Mus musculus T cell receptor beta, variable 19 (Trbv19) [A0A0B4J1H4]

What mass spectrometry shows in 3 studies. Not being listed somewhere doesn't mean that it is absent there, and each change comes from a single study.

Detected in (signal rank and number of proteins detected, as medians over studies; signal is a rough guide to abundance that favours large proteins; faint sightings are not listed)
- CD4+ T cells  rank 4000 of 7500 (2 studies, 3600 to 4400)
- CD8+ T cells  rank 4400 of 6500 (1 study)

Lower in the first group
- primary CD4+ T cells from mice transduced with an empty vector; CD3/CD28 activation for 48 h vs non-stimulated, empty vector: 1.9x (n=4)